# Golgb1 – Golgin B1, Rattus norvegicus

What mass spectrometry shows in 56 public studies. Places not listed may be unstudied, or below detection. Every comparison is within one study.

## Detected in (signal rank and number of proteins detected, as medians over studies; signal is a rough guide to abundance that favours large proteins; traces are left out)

  neurointermediate lobe of pituitary | no. 69 of 7400 (2 studies, 55 to 83)
  biotube graft | no. 180 of 1600 (1 study)
  spermatocytes | no. 460 of 4300 (1 study)
  spermatids | no. 530 of 4200 (1 study)
  R28 cells | no. 650 of 4200 (1 study)
  Sertoli cells | no. 720 of 4400 (1 study)
  right atrium | no. 960 of 5700 (1 study)
  prostate | no. 780 of 3900 (1 study)
  left atrium | no. 980 of 5600 (1 study)
  INS-1 cells | no. 980 of 5000 (1 study)
  spinal cord | no. 1100 of 6700 (2 studies, 140 to 2100)
  INS-1E cells | no. 1300 of 6300 (2 studies, 1000 to 1500)
  left ventricle | no. 1200 of 5400 (1 study)
  bone marrow mesenchymal stromal cells | no. 1400 of 7300 (1 study)
  NR8383 cells | no. 1300 of 6000 (1 study)
  cardiac fibroblasts | no. 980 of 2800 (1 study)
  heart primordium | no. 1600 of 7200 (1 study)
  right ventricle | no. 1400 of 5300 (1 study)
  medial amygdala | no. 1300 of 4500 (1 study)
  primitive heart tube | no. 1700 of 7100 (1 study)
  brain | no. 1300 of 3900 (3 studies, 530 to 5400)
  cardiomyocytes | no. 1400 of 4000 (3 studies, 570 to 2000)
  frontal cortex | no. 1900 of 5800 (2 studies, 1100 to 2700)
  hippocampus | no. 2100 of 6800 (4 studies, 1500 to 5000)
  oligodendrocyte precursor cells | no. 1500 of 3400 (1 study)
  nucleus accumbens | no. 2100 of 5900 (2 studies, 1700 to 2400)
  heart | no. 1800 of 4500 (6 studies, 410 to 3200)
  submandibular gland | no. 1900 of 4700 (1 study)
  cardiomyocyte-neuron co-culture | no. 1400 of 2500 (1 study)
  kidney | no. 2500 of 7300 (3 studies, 2100 to 2600)
  atrial cardiomyocytes | no. 2000 of 4400 (1 study)
  RCS cells | no. 1900 of 3400 (1 study)
  lung | no. 3000 of 7600 (2 studies, 2900 to 3100)
  testis | no. 2600 of 5600 (1 study)
  liver | no. 2100 of 3700 (7 studies, 510 to 2400)
  cortical neurons | no. 2400 of 4700 (1 study)
  astrocytes | no. 2200 of 3700 (1 study)
  heart left ventricle | no. 2200 of 3300 (1 study)
  glomerulus | no. 3100 of 6200 (1 study)
  kidney tubules | no. 3100 of 5900 (1 study)
  cultured neuronal cells | no. 4000 of 6300 (1 study)

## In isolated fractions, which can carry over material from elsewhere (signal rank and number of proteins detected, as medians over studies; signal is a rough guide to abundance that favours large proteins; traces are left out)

  right ventricle, mitochondria | no. 190 of 2500 (1 study)
  INS-1E cells, membranes | no. 400 of 9300 (1 study)
  frontal cortex, synaptosomes | no. 500 of 6700 (1 study)
  cultured neuronal cells, culture medium | no. 520 of 2900 (1 study)
  INS-1E cells, nucleus | no. 1000 of 9300 (1 study)
  L6 myoblasts, membranes | no. 1100 of 6200 (1 study)

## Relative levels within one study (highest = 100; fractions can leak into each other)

  fractions of INS-1E cells: membranes 100, nucleus 52, whole 34, cytoplasm 3

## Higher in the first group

  pregnancy (day 18 of gestation) vs non-pregnant [liver of adult female Wistar rats]: 1.9× (n=7)
  Torin1 vs untreated, wild type [rat RCS chondrosarcoma cells]: 1.7× (n=4)

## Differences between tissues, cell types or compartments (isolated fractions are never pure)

  cardiac fibroblasts vs cardiomyocytes [Rattus norvegicus]: 1.7× higher (n=3)
  cytoplasm vs total lysate [Rattus norvegicus INS-1E cells]: 13× lower (n=3)
  membrane fraction vs total lysate [Rattus norvegicus INS-1E cells]: 2.3× higher (n=3)
  right atrium vs right ventricle [heart tissue of rats]: 1.6× higher (n=3)

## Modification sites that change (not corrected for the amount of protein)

  S2923 phosphorylation (G3V6A8): DNP vs untreated [differentiated rat L6 myotubes]: 4.2× higher (n=4)
  S2923 phosphorylation (G3V6A8): aripiprazole vs untreated [differentiated rat L6 myotubes]: quantified only in aripiprazole (n=4)
  S2937 phosphorylation (G3V6A8): aripiprazole vs untreated [differentiated rat L6 myotubes]: 1.9× higher (n=4)